Caenorhabditis elegans C50D2.7 (Probable ADP-dependent glucokinase) [Q86S40]

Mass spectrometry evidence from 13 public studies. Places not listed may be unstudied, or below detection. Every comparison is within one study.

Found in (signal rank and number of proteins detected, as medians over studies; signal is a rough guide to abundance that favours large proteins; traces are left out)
- dauer larva  no. 1700 of 3100 (1 study)
- intestine  no. 1500 of 2200 (1 study)
- whole organism  no. 2800 of 5300 (1 study)
- whole body  no. 2900 of 5100 (3 studies, 2500 to 3000)
- young adult  no. 3200 of 4900 (1 study)
- whole animal  no. 3900 of 6000 (1 study)
- L4 larva  no. 3900 of 6000 (1 study)

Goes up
- adult day 10 vs adult day 1 [single whole adult Caenorhabditis elegans worms]: quantified only in Day 10 (n=10)
- day 6 vs day 0, wild type [insoluble protein aggregates from Caenorhabditis elegans]: 1.7x (n=3)
- added Sip1 vs no added chaperone [insoluble fraction of lysate from non-synchronized hsp-17 deletion Caenorhabditis elegans heated at 37 °C]: 3.1x (n=4)
- day 15 vs day 1 of adulthood, wild type [whole adult C. elegans worms]: 1.7x (n=4)
- adult day 12 vs adult day 2, both control RNAi [whole adult Caenorhabditis elegans worms fed E. coli HT115]: 1.7x (n=5)

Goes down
- L3 larvae (exiting dauer) vs dauer larvae [whole daf-2(e1370) mutant Caenorhabditis elegans larvae]: 39x (n=3)
- added Hsp17 vs no added chaperone [soluble fraction of lysate from non-synchronized hsp-17 deletion Caenorhabditis elegans heated at 37 °C]: 2.2x (n=4)
- added Sip1 vs no added chaperone [soluble fraction of lysate from non-synchronized hsp-17 deletion Caenorhabditis elegans heated at 37 °C]: 3.9x (n=4)
- 200 µg/mL silica nanoparticles vs water mock control [whole 4-day-old adult Caenorhabditis elegans EG1285 unc-47p::GFP GABAergic reporter worms]: 2x (n=6)

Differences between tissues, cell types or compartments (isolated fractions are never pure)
- gonad vs intestine, single-worm tissue [Caenorhabditis elegans]: quantified only in intestine, 1 worm (n=6)